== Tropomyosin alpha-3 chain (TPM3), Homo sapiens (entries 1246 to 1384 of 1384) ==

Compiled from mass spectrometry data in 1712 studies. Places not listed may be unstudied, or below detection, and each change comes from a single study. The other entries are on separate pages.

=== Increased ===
elexacaftor/tezacaftor/ivacaftor therapy (3 months) vs before therapy, in cystic fibrosis [sputum of adults and adolescents]: 1.7-fold (n=33)
primary ciliary dyskinesia vs cystic fibrosis before therapy [sputum of adults and adolescents]: 1.7-fold (n=29)
day 90 vs day 60 [intact dorsal forebrain-enriched telencephalic organoids grown from human H9 embryonic stem cells]: 1.5-fold (n=3)
40 nM bis-HTE-dd-cGAMP for 18 h vs untreated [human THP-1 monocytic cells]: 1.5-fold (n=4)
squamous cell carcinoma vs basal cell carcinoma [tumour interstitial fluid from human skin tumour biopsies]: 1.7-fold (n=7)
CKD stage 5 vs CKD stage 1 [urine of adult people]: 2.7-fold (n=9)
MS chronic inactive lesion vs control white matter [laser-microdissected formalin-fixed post-mortem human brain tissue]: 2.3-fold (n=3)
aging vs control [human WI-38 fibroblast cells]: 2.2-fold

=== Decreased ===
EBV infection (2 days) vs uninfected [primary B cells isolated from human peripheral blood and cultured]: 1.3-fold (n=3)
EBV infection (4 days) vs uninfected [primary B cells isolated from human peripheral blood and cultured]: 2.1-fold (n=3)
EBV infection (7 days) vs uninfected [primary B cells isolated from human peripheral blood and cultured]: 2.1-fold (n=3)
EBV infection (14 days) vs uninfected [primary B cells isolated from human peripheral blood and cultured]: 2.4-fold (n=3)
EBV infection (28 days) vs uninfected [primary B cells isolated from human peripheral blood and cultured]: 2-fold (n=3)
7 days storage vs immediate processing, citrate tube [large extracellular vesicles isolated from blood plasma of healthy adults]: 2.6-fold (n=3)
adipogenic differentiation (14 days) vs undifferentiated [human bone marrow-derived mesenchymal stromal cells expanded in culture]: 2.7-fold (n=5)
bone marrow (immature) reticulocytes vs circulating reticulocytes [human bone marrow reticulocytes vs human circulating reticulocytes isolated from peripheral blood]: 2-fold (n=4)
day 25 vs day 0 of differentiation [human cerebral organoids derived from stem cells]: 1.5-fold (n=4)
day 43 vs day 0 of differentiation [human cerebral organoids derived from stem cells]: 1.4-fold (n=4)
day 70 vs day 0 of differentiation [human cerebral organoids derived from stem cells]: 1.6-fold (n=4)
day 120 vs day 0 of differentiation [human cerebral organoids derived from stem cells]: 1.6-fold (n=4)
neurons vs neural progenitor cells [cortical neurons differentiated from human induced pluripotent stem cells vs neural progenitor cells differentiated from human induced pluripotent stem cells]: 2.3-fold (n=6)
cortical organoids (IDMA medium) vs undifferentiated iPSCs [10-week cortical organoids differentiated from human induced pluripotent stem cells vs human induced pluripotent stem cells (UCLiOO017-A-1 line)]: 2.1-fold (n=3)
cortical organoids (BrainPhys medium) vs undifferentiated iPSCs [10-week cortical organoids differentiated from human induced pluripotent stem cells vs human induced pluripotent stem cells (UCLiOO017-A-1 line)]: 4.5-fold (n=3)
Torin plus ATR inhibitor vs Torin alone [cultured human cells (FamB set)]: 1.5-fold (n=4)
STM METTL3 inhibitor vs DMSO [secreted proteins in conditioned medium of cultured human cells]: 2-fold (n=4)
60 days of differentiation vs undifferentiated stem cells [human neocortex-derived neuroepithelial stem cell cultures]: 1.9-fold (n=3)
rosiglitazone vs solvent control [adipocytes differentiated in culture from stromal vascular fraction cells of human subcutaneous adipose tissue]: 1.9-fold (n=7)
miR-497-5p mimic vs negative control mimic [human DLD-1 colorectal cancer cells]: 1.5-fold (n=3)
V8 protease (24 h) vs vehicle control [culture medium of human HaCaT keratinocytes]: 6.1-fold (n=5)
miR-195-5p mimic vs negative control mimic [human HCT116 colorectal cancer cells]: 1.6-fold (n=3)
miR-497-5p mimic vs negative control mimic [human HCT116 colorectal cancer cells]: 1.8-fold (n=3)
MG132 vs DMSO in cysteine-free medium [human HEK293T cells]: 1.6-fold (n=4)
MERS-CoV infection (24 h) vs mock [human Huh7 hepatoma cells]: 1.4-fold (n=3)
Ngn2-induced neurons (18 days) vs hiPSCs [human hiPSC-derived Ngn2-induced neurons vs human hiPSCs]: 5.1-fold (n=2)
day 1 vs day 0 of neuronal differentiation [H9 human embryonic stem cells differentiating into induced neurons by NGN2 induction]: 2-fold (n=2)
day 2 vs day 0 of neuronal differentiation [H9 human embryonic stem cells differentiating into induced neurons by NGN2 induction]: 2.6-fold (n=2)
day 4 vs day 0 of neuronal differentiation [H9 human embryonic stem cells differentiating into induced neurons by NGN2 induction]: 2.8-fold (n=2)
day 6 vs day 0 of neuronal differentiation [H9 human embryonic stem cells differentiating into induced neurons by NGN2 induction]: 3.3-fold (n=2); this study has 2 more such comparisons
day 15 vs day 9 of differentiation [human iPSC-derived NGN2-induced glial-free excitatory neurons (igNeurons) differentiated from iPSCs]: 1.7-fold (n=3)
day 40 neurons vs undifferentiated iPSCs [human iPSC-derived NGN2-induced glial-free excitatory neurons (igNeurons) differentiated from iPSCs]: 1.5-fold (n=3)
day 7 of neuronal induction vs undifferentiated iPSCs [human iPSC-derived cells carrying doxycycline-inducible NGN2, cultured feeder-free]: 1.6-fold (n=3)
day 14 of neuronal induction vs undifferentiated iPSCs [human iPSC-derived cells carrying doxycycline-inducible NGN2, cultured feeder-free]: 2.1-fold (n=3)
day 60 vs day 5 of maturation, cTnC D65A mutant [human iPSC-derived cardiomyocytes]: 1.7-fold (n=3)
passage 0 vs day 17 of differentiation [human induced pluripotent stem cells differentiated into keratinocytes in culture]: 1.7-fold (n=5)
day 3 of neuronal differentiation vs undifferentiated iPSCs [human KOLF2.1J iPSCs differentiated into neurons in culture]: 1.7-fold (n=5)
ATP6V1E1 knockdown vs non-targeting control [lysosomes isolated by Lyso-IP from human K562 CRISPRi cells (total lysosomal extract)]: 2.2-fold (n=3)
hepatocellular carcinoma vs intrahepatic cholangiocarcinoma on normal liver [fresh-frozen tumour tissue from patients with liver or bile duct cancers]: 1.8-fold (n=6)
lung adenocarcinoma vs matched adjacent normal lung [surgically resected lung tissue from lung adenocarcinoma patients]: 2-fold (n=22)
PMA vs untreated [human MO3.13 oligodendroglial cell line]: 3-fold (n=3)
interleukin-4 (M2a polarisation) vs M-CSF-only control [surface proteins of human monocyte-derived macrophages differentiated in culture from CD14+ blood monocytes]: 1.9-fold (n=2)
500 nM brequinar (7 days) vs DMSO [human PaTu-8902 pancreatic cancer cells]: 1.4-fold (n=3)
5 uM brequinar (7 days) vs DMSO [human PaTu-8902 pancreatic cancer cells]: 1.4-fold (n=3)
miR-143 mimic vs scrambled control miRNA [primary human retinal endothelial cells]: 2-fold (n=4)
miR-195-5p mimic vs negative control mimic [human RKO colorectal cancer cells]: 1.5-fold (n=3)
miR-497-5p mimic vs negative control mimic [human RKO colorectal cancer cells]: 1.5-fold (n=3)
fixed for 20 min (1) vs fresh [single human RKO cells]: 1.5-fold (n=17)
enlarged cells vs contact-inhibited cells, both in palbociclib for 6 days [human RPE1 cells arrested in G1 with palbociclib]: 1.4-fold (n=3)
10 µM TBBPS vs DMSO (4 days) [in vitro differentiated human SGBS adipocytes]: 7.3-fold (n=4)
rosiglitazone vs DMSO (8 days) [in vitro differentiated human SGBS adipocytes]: 3.6-fold (n=3)
leiomyosarcoma vs undifferentiated pleomorphic sarcoma [formalin-fixed paraffin-embedded soft tissue sarcoma tumours from patients]: 2-fold (n=10)
IDN-6556 added to TNF plus Smac mimetic (7 h) [culture supernatant of human U937 cells]: 2.1-fold (n=4)
osteoblastic vs osteolytic prostate cancer bone metastasis [decalcified lumbar vertebral cancellous bone from human cadavers]: 1.7-fold (n=14)
TA shRNA knockdown vs wild type (10 days) [human WaGa Merkel cell carcinoma cells]: 1.6-fold (n=3)

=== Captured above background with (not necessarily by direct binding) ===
FLAG-PLIN5(Δ461-463) pull-down vs FLAG-β-Gal pull-down [anti-FLAG pull-downs from human AC16 cardiomyocytes]: 2.5-fold (n=3)
StcE E447D pull-down vs unenriched lysate [StcE E447D mucin pull-downs from human Capan-2 pancreatic cancer cell lysate vs human Capan-2 pancreatic cancer cell lysate]: 27-fold (n=3)
full-length MKLP2-GFP pull-down vs GFP alone [GFP pull-downs from human cells]: 4.8-fold (n=3)
45S rRNA FISH+ labeling vs control [streptavidin pull-downs of biotinylated proteins from fixed human cultured cells]: quantified only in 45S rRNA FISH+ (n=3)
RPN11-tag pull-down vs untagged wild-type control, both crosslinked [streptavidin pull-downs from human HCT116 cells]: 2.3-fold (n=2)
PP1alpha pull-down vs GFP alone [Strep-Tactin pull-downs from human HEK293 Flp-In T-REx cells stably expressing Strep-HA tagged bait proteins]: 2.6-fold (n=3)
GFP-METTL9 pull-down vs GFP alone [GFP-Trap pull-downs from human HEK-293 T-REx Flp-In cells]: 3.7-fold (n=3)
APEX2-ULK1 vs APEX2 alone, both with FIP200 siRNA [APEX2 proximity-labelling streptavidin pull-downs from human HEK293 Flp-In T-REx cells]: 2.6-fold (n=3)
hydroxylamine-treated (S-palmitoylated protein enrichment) vs no hydroxylamine control [acyl-biotin exchange streptavidin pull-downs from human HEK293 cells]: 4.6-fold (n=4)
BmTyr with Cu labeling vs untransfected [human HEK293T cells, nucleus proximity-labeling samples]: quantified only in BmTyr Cu (n=3)
FLAG-YARS1 pull-down vs FLAG tag alone [anti-FLAG pull-downs from human HEK293T cells transfected with FLAG-tagged YARS1 vs anti-FLAG pull-downs from human HEK293T cells transfected with FLAG tag only]: 2.6-fold (n=3)
anti-GFP vs anti-IgG pull-down, cells expressing GFP [immunoprecipitates from human HEK293T cells]: 3.3-fold (n=3)
anti-GFP vs anti-IgG pull-down, cells expressing mRFP-Q74 and GFP [immunoprecipitates from human HEK293T cells]: 2.4-fold (n=3)
AKAP2 pull-down vs empty vector pull-down [Strep-Tactin pull-downs from human HEK293T cells]: 18-fold (n=3)
MCP-BEL1-VP16x2 pull-down vs unfused MCP pull-down [anti-FLAG pull-downs from human HEK293T cells expressing dCas9 and a CXCR4-targeting gRNA]: quantified only in BEL1-VP16x2 (n=4)
MCP-VP16x2-BEL1 pull-down vs unfused MCP pull-down [anti-FLAG pull-downs from human HEK293T cells expressing dCas9 and a CXCR4-targeting gRNA]: quantified only in VP16x2-BEL1 (n=4)
MCP-E1A-HSF1-MLLx3 pull-down vs unfused MCP pull-down [anti-FLAG pull-downs from human HEK293T cells expressing dCas9 and a CXCR4-targeting gRNA]: quantified only in E1A-HSF1-MLLx3 (n=4)
MCP-VIRF2-ICP4-11-MLLx3 pull-down vs unfused MCP pull-down [anti-FLAG pull-downs from human HEK293T cells expressing dCas9 and a CXCR4-targeting gRNA]: quantified only in VIRF2-ICP4-MLLx3 (n=4)
WEL028 (1 µM, 48 h) probe pull-down vs DMSO vehicle, FES S700C knock-in [WEL028 probe streptavidin pull-downs from human HL-60 cells differentiated towards macrophages with PMA (16 nM, 48 h)]: quantified only in S700C WEL028 (n=3)
FLAG-TAZ S89A pull-down vs GFP control pull-down [anti-FLAG pull-downs from human umbilical vein endothelial cells (HUVECs) transduced with adenovirus]: 2.1-fold (n=3)
anti-G9a pull-down vs control IgG pull-down [immunoprecipitates from human induced pluripotent stem cells]: 8.5-fold (n=3, technical repeats)
StcE E447D pull-down vs unenriched lysate [StcE E447D mucin pull-downs from human K562 leukemia cell lysate vs human K562 leukemia cell lysate]: 12-fold (n=3)
His6-Max pull-down vs His6-GFP control pull-down [His6-tagged bait pull-downs on m-IMAC columns from human MCF-7 cell lysate]: 2.9-fold (n=3, technical repeats)
MFN2 pull-down vs IgG control pull-down, in wild-type cells [anti-MFN2 immunoprecipitations from human MShef11 embryonic stem cells vs anti-IgG control immunoprecipitations from human MShef11 embryonic stem cells]: 3.4-fold (n=3)
FGFR2 PRM peptide pull-down vs scrambled peptide pull-down [biotinylated peptide pull-downs from human OE19 cell lysate]: 3.2-fold (n=3, technical repeats)
StcE E447D pull-down vs unenriched lysate [StcE E447D mucin pull-downs from human OVCAR-3 ovarian cancer cell lysate vs human OVCAR-3 ovarian cancer cell lysate]: 160-fold (n=3)
Flag-VHL pull-down vs control pull-down [anti-FLAG pull-downs from human RCC4 cells]: 2.5-fold (n=3)
StcE E447D pull-down vs unenriched lysate [StcE E447D mucin pull-downs from human SK-BR-3 breast cancer cell lysate vs human SK-BR-3 breast cancer cell lysate]: 52-fold (n=3)
APEX2 biotinylation with H2O2 vs no H2O2 control, both DMSO [APEX2-FLAG-LC3B proximity-labeling pull-downs of autophagosome-enriched fractions from human U2OS cells]: 2.8-fold (n=4)
FRS2-APEX2 pull-down vs FRS2-mNeonGreen no-APEX control, in serum-free medium [streptavidin pull-downs of biotin-phenol-labeled proteins from human UW228 medulloblastoma cells expressing FRS2 fusions]: 4.4-fold (n=3)

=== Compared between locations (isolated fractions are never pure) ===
embryonal carcinoma cells vs foreskin fibroblasts [Homo sapiens]: 2.3-fold lower (n=3)
adipocyte-fraction EVs vs stromal vascular fraction EVs [Homo sapiens extracellular vesicles]: 2.7-fold lower (n=11)
primary adipocytes vs stromal vascular fraction [Homo sapiens]: 16-fold lower (n=7)
anion exchange early peak vs protein extract [guanidine-HCl extracts of thoracic aortic aneurysm tissue from patients]: 17-fold higher (n=3)
anion exchange late peak vs early peak [guanidine-HCl extracts of thoracic aortic aneurysm tissue from patients]: 15-fold lower (n=3)
heparin cation exchange peak vs protein extract [guanidine-HCl extracts of thoracic aortic aneurysm tissue from patients]: quantified only in Protein extract (n=4)
nucleus vs cytoplasm in mock-infected cells [Homo sapiens cultured cells]: 2.3-fold lower (n=4)
cultured fibroblasts vs cultured keratinocytes [Homo sapiens]: 2.3-fold lower (n=5)
supermeres vs extracellular vesicle pellet, 2D culture [conditioned medium of human DiFi colorectal cancer cells]: 4.1-fold higher (n=3)
supermeres vs extracellular vesicle pellet, 3D culture [conditioned medium of human DiFi colorectal cancer cells]: 3.4-fold higher (n=3)
embryonic stem cells vs foreskin fibroblasts [Homo sapiens]: 2.9-fold lower (n=3)
fibroblastic foci vs IPF alveoli [laser-capture microdissected formalin-fixed lung tissue from humans]: 2.1-fold lower (n=12)
tumor cell regions vs cancer-associated fibroblast regions [Homo sapiens]: 1.8-fold higher (n=3)
nuclear fraction vs cytoplasmic fraction [Homo sapiens HEK293F cells]: 1.8-fold higher (n=4)
microsomes vs cell lysate [human HEK293T cells expressing cleavable epitope-tagged REEP5]: 1.4-fold higher (n=3)
hepatic stellate cells vs hepatocytes [Homo sapiens]: 3.6-fold higher (n=3)
HepG2 cells vs PH5CH hepatocytes [Homo sapiens]: 2.5-fold lower (n=3)
HUVECs vs iPSCs [Homo sapiens]: 4.5-fold lower (n=3)
neurites vs somata, wild-type ZNF804A [Homo sapiens iPSC-derived cortical neurons]: 2.3-fold higher (n=5)
100,000 g pellet vs 10,000 g pellet [extracellular vesicles from conditioned medium of human Jurkat cells]: 1.5-fold lower (n=3)
KURAMOCHI vs OVSAHO cells [Homo sapiens]: 1.7-fold higher (n=6)
low-density vs normal-density neutrophils, both from G-CSF-treated donors [Homo sapiens]: 2.4-fold lower (n=6)
MCF-7 vs HEK293 cells [Homo sapiens]: 2.1-fold higher (n=3)
MoVes vs small EVs [extracellular vesicles from human MDA-MB-231 breast cancer cells]: 3.7-fold higher (n=3)
extracellular vesicle fraction vs soluble factor fraction [serum-free conditioned medium of human MRC5 lung fibroblasts]: 4-fold lower (n=5)
PC3 vs 22RV1 cells, both vehicle controls in full medium [Homo sapiens]: 1.9-fold higher (n=2)
red blood cells vs dermal interstitial fluid [Homo sapiens]: 4.4-fold higher (n=5)
RKO cells vs iPSCs [Homo sapiens]: 1.9-fold lower (n=3)
type II vs type I fibers, before training [Homo sapiens skeletal muscle]: 25-fold lower (n=12)
type II vs type I fibers, before training [Homo sapiens skeletal muscle]: 19-fold lower (n=12)
fast-twitch vs slow-twitch fibers, before training [Homo sapiens skeletal muscle fibers]: 75-fold lower (n=5)
tumor cell compartment vs stroma compartment, primary tumor [Homo sapiens]: 2.4-fold lower (n=12)
large extracellular vesicles vs cell lysate [human SW480 colorectal cancer cells]: 1.7-fold higher (n=3)
small extracellular vesicles vs cell lysate [human SW620 colorectal cancer cells]: 1.7-fold higher (n=3)
large extracellular vesicles vs cell lysate [human SW620 colorectal cancer cells]: 2.8-fold higher (n=3)
extruded nanovesicles vs whole cell lysate [Homo sapiens trophectoderm stem cells]: 16-fold lower (n=5)
extracellular vesicles vs whole cell lysate [Homo sapiens trophectoderm stem cells]: 3.2-fold lower (n=6)
type 2 vs type 1 fibres, before training [Homo sapiens]: 14-fold lower (n=5)
whole adipose tissue vs stromal vascular fraction [Homo sapiens]: 2.8-fold lower (n=7)

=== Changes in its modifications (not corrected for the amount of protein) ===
K214 ubiquitylation (GlyGly on lysine) (P06753): atrial fibrillation vs sinus rhythm [left atrial appendage tissue of patients undergoing cardiac valve surgery]: 1.9-fold lower (n=3)
K38 ubiquitylation (GlyGly on lysine) (P06753): atrial fibrillation vs sinus rhythm [left atrial appendage tissue of patients undergoing cardiac valve surgery]: 1.9-fold higher (n=3)
K71 acetylation (P06753): HDAC3 knockout with catalytically inactive HDAC3 vs wild type [human HAP1 cells]: 1.5-fold lower (n=3)
K77 acetylation (P06753): catalytically inactive HDAC2 transgene vs wild type [human HAP1 cells]: 1.7-fold lower (n=3)
K77 acetylation (P06753): HDAC3 knockout with catalytically inactive HDAC3 vs wild type [human HAP1 cells]: 2-fold lower (n=3)
S192 phosphorylation (P06753): DYRK1A(WT)-SFB overexpression vs parental [human RPE-1 retinal pigment epithelial cells]: 1.4-fold higher (n=4)
S192 phosphorylation (P06753): kinase-dead DYRK1A(K188R)-SFB vs wild-type DYRK1A-SFB overexpression [human RPE-1 retinal pigment epithelial cells]: 1.4-fold lower (n=4)